# Lpcat4 Lysophospholipid acyltransferase LPCAT4, Mus musculus [Q6NVG1]

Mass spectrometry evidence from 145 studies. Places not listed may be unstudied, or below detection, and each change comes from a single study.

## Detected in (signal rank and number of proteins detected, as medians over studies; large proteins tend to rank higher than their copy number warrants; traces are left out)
- forebrain excitatory neurons — rank 1700 of 4700 (1 study)
- nucleus accumbens — rank 1900 of 5400 (1 study)
- cortex — rank 2000 of 5400 (2 studies, 1700 to 2200)
- KPK cells — rank 1700 of 3700 (1 study)
- cerebellum — rank 2400 of 6600 (5 studies, 1900 to 4000)
- KP-1 cells — rank 1900 of 3600 (1 study)
- BMA3.1A7 cells — rank 2500 of 5500 (1 study)
- dentate gyrus — rank 2300 of 4700 (1 study)
- full-grown oocytes — rank 2100 of 3800 (2 studies, 1900 to 2400)
- Purkinje cells — rank 1800 of 2600 (1 study)
- hepatoma cells — rank 3300 of 8600 (1 study)
- osteoclasts — rank 2100 of 3500 (1 study)
- cerebral cortex — rank 3000 of 6500 (10 studies, middle half 2800 to 3500)
- striatum — rank 2800 of 5400 (6 studies, 1500 to 3400)
- frontal cortex — rank 2800 of 5400 (2 studies, 1200 to 4400)
- dorsal root ganglion — rank 3600 of 8800 (2 studies, 3200 to 4000)
- bone marrow — rank 3000 of 6200 (1 study)
- mini-oocytes — rank 3000 of 6000 (1 study)
- brain — rank 3000 of 6000 (22 studies, middle half 2400 to 3400)
- corpus callosum — rank 2800 of 5100 (2 studies, 2500 to 3100)
- stomach — rank 3400 of 7100 (1 study)
- thalamus — rank 3800 of 8800 (1 study)
- blood myeloid cells — rank 3200 of 6000 (1 study)
- hypothalamus — rank 3500 of 7100 (3 studies, 2300 to 4000)
- immortalized macrophages — rank 2900 of 4900 (1 study)
- hippocampal neurons — rank 3500 of 7300 (2 studies, 3100 to 4000)
- hippocampus — rank 3300 of 6300 (14 studies, middle half 2900 to 3700)
- Neuro-2a cells — rank 3500 of 7200 (2 studies, 2700 to 4400)
- pancreatic cancer organoids — rank 3000 of 5100 (1 study)
- intestinal organoids — rank 2900 of 4600 (1 study)
- Hoxb8-derived neutrophils — rank 2700 of 3900 (1 study)
- blastocyst — rank 2900 of 4300 (2 studies, 2800 to 2900)
- primary neurons — rank 4200 of 9200 (1 study)
- prefrontal cortex — rank 3300 of 5600 (4 studies, 2200 to 3700)
- LM3 cells — rank 3300 of 5800 (1 study)
- small cell lung cancer cells — rank 3300 of 5700 (1 study)
- C2C12 cells — rank 3800 of 7200 (1 study)
- Th17 cells — rank 3500 of 6000 (1 study)
- MEF cells — rank 3200 of 5100 (1 study)
- Th2 cells — rank 3900 of 7200 (1 study)
- cytotoxic T cells — rank 3800 of 6600 (5 studies, 2700 to 4100)
- CD8+ T cells — rank 3800 of 6700 (7 studies, 3300 to 5400)
- J774A.1 cells — rank 3600 of 5900 (1 study)
- Hepa 1-6 cells — rank 3100 of 4500 (1 study)
- MIN6 cells — rank 4300 of 8300 (1 study)
- MII oocytes — rank 3400 of 5200 (2 studies, 3400 to 3500)
- lung fibroblasts — rank 4200 of 7100 (1 study)
- IMG microglial cells — rank 4600 of 8300 (1 study)
- CD4+ T cells — rank 4300 of 7100 (1 study)
- round spermatids — rank 4300 of 7000 (1 study)
- ML-1 cells — rank 4300 of 7100 (1 study)
- intestinal epithelial cells — rank 4400 of 7300 (1 study)
- T cells — rank 4400 of 7400 (1 study)
- lung adenocarcinoma cells — rank 3800 of 5500 (1 study)
- colon — rank 5000 of 9400 (2 studies, 4900 to 5100)
- γδT17 cells — rank 4100 of 6100 (1 study)
- embryonic fibroblasts — rank 4900 of 8200 (5 studies, 4000 to 6000)
- BV-2 cells — rank 4900 of 8100 (1 study)
- brain endothelial cells — rank 5000 of 7200 (1 study)
- embryonic stem cells — rank 5000 of 7200 (1 study)
- fibroblasts — rank 5300 of 7900 (1 study)
- bone marrow-derived macrophages — rank 5500 of 7800 (1 study)
- spinal cord macrophages — rank 5800 of 8400 (1 study)
- glomeruli — rank 6700 of 9700 (1 study)

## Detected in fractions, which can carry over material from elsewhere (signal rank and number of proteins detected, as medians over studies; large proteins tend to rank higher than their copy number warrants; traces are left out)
- striatum, synaptosomes — rank 1400 of 7800 (1 study)
- bone marrow, membranes — rank 1600 of 8900 (1 study)

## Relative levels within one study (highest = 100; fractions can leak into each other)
- brain 100, bone marrow 61, stomach 52, spleen 29
- fractions of 4T1 cells: blebbisomes 100, large extracellular vesicles 69, 2800 g pellet 46, small extracellular vesicles 24

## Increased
- primary B cells from mouse lymph nodes | activated vs naive | quantified only in Activated control (n=3)
- CD19+ B cells sorted from lymph nodes of adult C57BL/6 mice | LPS and IL-4 (24 h) vs naive | 3.9× (n=3)
- splenic CD23+ B cells from mice, purified and stimulated in vitro | TLR9 ligand added vs none, in wild-type B cells stimulated with anti-IgM and anti-CD40 | 1.7× (n=4)
- splenic CD23+ B cells from mice, purified and stimulated in vitro | TLR9 ligand added vs none, in Rock1 knockout B cells stimulated with anti-IgM and anti-CD40 | 1.5× (n=4)
- B cells purified from lymph nodes of adult C57BL/6 mice | anti-CD40 + IL-4 (40 h) vs naive | 3.6× (n=3)
- B cells purified from lymph nodes of adult C57BL/6 mice | anti-IgM (40 h) vs naive | 3× (n=3)
- B cells purified from lymph nodes of adult C57BL/6 mice | anti-IgM + anti-CD40 (40 h) vs naive | 4.8× (n=3)
- B cells purified from lymph nodes of adult C57BL/6 mice | anti-IgM + anti-CD40 + IL-4 (40 h) vs naive | 6.1× (n=3)
- B cells purified from lymph nodes of adult C57BL/6 mice | anti-IgM + IL-4 (40 h) vs naive | 4.3× (n=3)
- brain of C57BL/6J mice | 4 weeks vs 1 week of age | 4.1× (n=9)
- primary CD4+ T cells from mice transduced with an empty vector | CD3/CD28 activation for 48 h vs non-stimulated, empty vector | 1.5× (n=4)
- EpCAM+ colonic epithelial cells sorted from distal colon of C57BL/6 mice | wild-type C. rodentium-attached cells (6 dpi) vs uninfected | 3× (n=3)
- EpCAM+ colonic epithelial cells sorted from distal colon of C57BL/6 mice | CRM12 C. rodentium-attached cells (6 dpi) vs uninfected | 2.4× (n=3)
- distal colon of mice | treated vs untreated | 2× (n=8)
- mouse embryonic fibroblasts and early iPSC colonies during reprogramming with Yamanaka factors | CYLD-deficient vs wild-type, day 3 of reprogramming | 2.6× (n=3)
- mouse embryonic fibroblasts and early iPSC colonies during reprogramming with Yamanaka factors | CYLD-deficient vs wild-type, day 4 of reprogramming | 2.6× (n=3)
- mouse embryonic fibroblasts and early iPSC colonies during reprogramming with Yamanaka factors | day 3 vs day 0 of reprogramming, CYLD-deficient | 2.4× (n=3)
- neutrophils differentiated from mouse Hoxb8 cells for 4 days vs mouse Hoxb8 cell-derived progenitors, before differentiation | day 4 neutrophils vs day 0 progenitors, control cells | 2.6× (n=3)
- immortalized mouse macrophages with CRISPR MARCKS knockout | LPS (6 h) vs untreated, in MARCKS knockout cells | 1.5× (n=3)
- intestinal epithelial cells isolated from the colon of mice | wild-type Citrobacter rodentium infection vs uninfected | 1.8× (n=2)
- pancreatic islets of female mice | beta-cell Vps41 knockout vs floxed control | 4.3× (n=3)
- sorted male germ cells from mouse testis | zygotene vs leptotene spermatocytes | 2× (n=3)
- sorted male germ cells from mouse testis | early diplotene vs late pachytene spermatocytes | 2.6× (n=3)

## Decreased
- single pre-implantation mouse embryos | FOXO inhibitor vs none, both under mTOR inhibitor for 5 days | 2.8× (n=4)
- in vitro activated cytotoxic T lymphocytes from mouse, maintained in IL-2 | Usp30 knockout vs wild type, IL-2 maintained | 1.7× (n=4)
- in vitro activated cytotoxic T lymphocytes from mouse, maintained in IL-2 | Usp30 knockout vs wild type, both restimulated with anti-CD3 for 4.5 h plus cycloheximide | 1.9× (n=4)
- mouse Hepa1-6 hepatoma cells | 6-AN/Cys@ZIF-8 (24 h) vs untreated | 2.4× (n=4)
- mini-gut organoids grown from mouse Lgr5+ intestinal stem cells in Matrigel | differentiated enterocyte-like state (Wnt inhibition with IWP-2) vs crypt-like state (Wnt stimulation with CHIR99021) | 5.4× (n=3)
- mini-gut organoids grown in Matrigel from mouse Lgr5+ intestinal stem cells | differentiated (Wnt inhibition, IWP-2) vs crypt-like (Wnt stimulation, CHIR99021) | 5.5× (n=3)
- Slc33a1 knockout KPK mouse lung cancer cells | Slc33a1 knockout with empty vector vs Slc33a1 cDNA add-back | 1.5× (n=3)
- mouse oocytes and preimplantation embryos | late 2-cell embryo vs late 1-cell embryo | 1.7× (n=3)
- mouse embryonic fibroblast (MEF) cells | osmotic stress (sucrose 450 mosm/L, 24 h) vs control medium, both Bpgm knockdown | 1.6× (n=5)
- oocyte-like cells (mini-oocytes) induced in culture from mouse embryonic stem cells vs fully grown oocytes collected from ovaries of mice | 4F mini-oocytes (day 21) vs in vivo fully grown oocytes | 2.1× (n=3)
- oocyte-like cells (mini-oocytes) induced in culture from mouse embryonic stem cells vs fully grown oocytes collected from ovaries of mice | 8F mini-oocytes (day 21) vs in vivo fully grown oocytes | 3× (n=3)
- sciatic nerve of 4-week-old male mice | spared nerve injury vs sham surgery, 14 days after | 1.9× (n=6)
- sorted male germ cells from mouse testis | early pachytene vs zygotene spermatocytes | 1.8× (n=3)

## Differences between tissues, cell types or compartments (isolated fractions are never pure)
- Mus musculus | isolated brain endothelial cells vs full brain tissue | 16× lower (n=4)